dppF, Dipeptide transport ATP-binding protein DppF, Escherichia coli

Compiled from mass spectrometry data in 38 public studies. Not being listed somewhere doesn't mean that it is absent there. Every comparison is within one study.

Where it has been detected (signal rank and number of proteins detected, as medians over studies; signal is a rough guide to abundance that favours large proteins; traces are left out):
- biofilm	rank 610 of 2100 (2 studies, 480 to 750)
- cultured cells	rank 680 of 1800 (26 studies, middle half 550 to 1100)
- cultured cells (Escherichia coli with Escherichia phage hildybeyeler)	rank 1400 of 2400 (1 study)
- cultured cells (Escherichia coli with Escherichia virus T7)	rank 1900 of 2700 (1 study)

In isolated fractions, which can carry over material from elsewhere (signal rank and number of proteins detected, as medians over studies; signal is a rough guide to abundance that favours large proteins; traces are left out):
- cultured cells, membrane vesicles, gradient fraction 4	rank 360 of 2000 (1 study)
- cultured cells, membrane vesicles, gradient fraction 5	rank 410 of 2000 (1 study)
- cultured cells, membrane vesicles, gradient fraction 3	rank 400 of 1600 (1 study)
- cultured cells, insoluble fraction	rank 480 of 2100 (1 study)
- cultured cells, membrane vesicles, gradient fraction 6	rank 510 of 2000 (1 study)
- cultured cells, soluble high molecular weight fraction	rank 500 of 1800 (1 study)
- cultured cells, membranes	rank 560 of 2000 (1 study)
- cultured cells, membrane vesicles, gradient fraction 7	rank 590 of 2000 (1 study)

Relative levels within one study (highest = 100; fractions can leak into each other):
- fractions of cultured cells: membrane vesicles, gradient fraction 4 100, membrane vesicles, gradient fraction 5 81, membrane vesicles, gradient fraction 3 77, membrane vesicles, gradient fraction 2 65, down to membrane vesicles 35
- fractions of cultured cells: Tris/Triton X-100-soluble fraction 100, Tris/SDS-soluble fraction 73

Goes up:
- norvaline added vs no addition, editing-deficient IleRS — Escherichia coli K-12 cells — 1.6-fold (n=4)
- relA spoT double mutant vs wild type — Escherichia coli MG1655 cultures grown to mid-log phase — quantified only in relA spoT (n=3)
- sdsR deletion vs wild type — Escherichia coli K-12 MG1655 cells grown in Gutnick minimal medium and nitrogen-starved for 24 h — 1.3-fold (n=3)
- hfq deletion vs wild type — Escherichia coli K-12 MG1655 cells grown in Gutnick minimal medium and nitrogen-starved for 24 h — 1.8-fold (n=3)
- evolved K4Me2 vs K4e parental strain, during mevalonate production — engineered formatotrophic Escherichia coli K4 strains carrying the mevalonate pathway plasmid — 3.2-fold (n=4)
- K4M* strain vs K4e parental strain — engineered formatotrophic Escherichia coli K4 strains — 1.6-fold (n=3)
- evolved K4Me2 vs K4e parental strain — engineered formatotrophic Escherichia coli K4 strains — 2.2-fold (n=3)
- tolC ybjP double deletion vs wild type, stationary phase — Escherichia coli BW25113 cells grown in Mueller Hinton broth, stationary phase — 7.1-fold (n=3)

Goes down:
- pta mutant vs wild type — Escherichia coli cells — 2.1-fold (n=3)
- periplasmic hGH production (DsbA signal peptide) vs empty vector — Escherichia coli W3110 Δrha cells carrying a rhamnose-inducible expression vector, grown in LB — 1.5-fold (n=3)
- fur deletion vs wild type, anaerobic growth — uropathogenic Escherichia coli CFT073 cells grown in MOPS glucose minimal medium — 6.9-fold (n=3)
- fur deletion vs wild type, anaerobic growth — Escherichia coli K-12 MG1655 cells grown in MOPS glucose minimal medium — 7.2-fold (n=3)
- fur deletion vs wild type, aerobic growth — Escherichia coli K-12 MG1655 cells grown in MOPS glucose minimal medium — 6.3-fold (n=3)
- aerobic vs anaerobic growth, wild type — Escherichia coli K-12 MG1655 cells grown in MOPS glucose minimal medium — 1.7-fold (n=3)
- early stationary phase vs exponential phase — Escherichia coli K-12 DH5α cells grown in M9LB medium — 1.4-fold (n=3)
- exponential phase vs lag phase — OOPS interphase (protein-RNA adducts) from UV-cross-linked Escherichia coli K-12 DH5α cells grown in M9LB medium — 1.5-fold (n=3)
- early stationary phase vs exponential phase — OOPS interphase (protein-RNA adducts) from UV-cross-linked Escherichia coli K-12 DH5α cells grown in M9LB medium — 1.5-fold (n=3)
- lon E240K suppressor vs rnpA49 parent, both at 30 C — Escherichia coli K-12 MG1655 cultures — 2.6-fold (n=2)
- lon E240K suppressor vs rnpA49 parent, both at 40 C — Escherichia coli K-12 MG1655 cultures — 1.8-fold (n=2)
- 5x rnpA49 amplification vs rnpA49 parent, both at 30 C — Escherichia coli K-12 MG1655 cultures — 1.4-fold (n=2)

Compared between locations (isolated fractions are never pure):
- Tris/Triton X-100-soluble fraction vs Tris-soluble fraction — Escherichia coli K-12 MG1655 cells grown in LB to early stationary phase — quantified only in Triton-soluble (n=3)
- Tris/SDS-soluble fraction vs Tris-soluble fraction — Escherichia coli K-12 MG1655 cells grown in LB to early stationary phase — quantified only in SDS-soluble (n=3)